## F45G2.8 (Mitochondrial import inner membrane translocase subunit tim-16) in Caenorhabditis elegans

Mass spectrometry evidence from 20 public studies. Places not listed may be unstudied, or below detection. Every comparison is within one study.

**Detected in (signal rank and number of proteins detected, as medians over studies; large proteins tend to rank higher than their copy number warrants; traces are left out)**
L4 larva — #1100 of 6000 (1 study)
whole organism — #1300 of 4500 (5 studies, 1100 to 2500)
young adult — #1400 of 5200 (2 studies, 1200 to 1600)
whole body — #1600 of 5200 (6 studies, 1200 to 2800)
gonad — #1200 of 2500 (1 study)
whole animal — #1900 of 5000 (3 studies, 1500 to 2500)
intestine — #1300 of 2100 (1 study)
adult worm — #1400 of 2100 (1 study)

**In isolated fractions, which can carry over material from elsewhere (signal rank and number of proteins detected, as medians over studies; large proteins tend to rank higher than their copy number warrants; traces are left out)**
L4 larva, mitochondria — #1400 of 5900 (1 study)

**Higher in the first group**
daf-2(e1370) vs wild type, both at day 15 of adulthood, in whole adult C. elegans worms: 3.6-fold (n=4)

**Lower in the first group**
adult day 10 vs adult day 1, in single whole adult Caenorhabditis elegans worms: quantified only in Day 1 (n=10)
adult day 5 vs adult day 1, in single whole adult Caenorhabditis elegans worms: 2-fold (n=11)
day 15 vs day 1 of adulthood, wild type, in whole adult C. elegans worms: 5.4-fold (n=4)
adult day 12 vs adult day 2, both control RNAi, in whole adult Caenorhabditis elegans worms fed E. coli HT115: 1.7-fold (n=5)

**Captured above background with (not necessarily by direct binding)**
ENDU-2::EGFP pull-down vs control pull-down, in anti-GFP immunoprecipitates from Caenorhabditis elegans animals: quantified only in ENDU-2 IP (n=2)
UNC-45-miniTurbo proximity labelling vs UNC-45-FLAG negative control, in streptavidin pull-downs from young adult Caenorhabditis elegans with transgenes expressed in body wall muscle: quantified only in UNC-45 miniTurbo (n=5)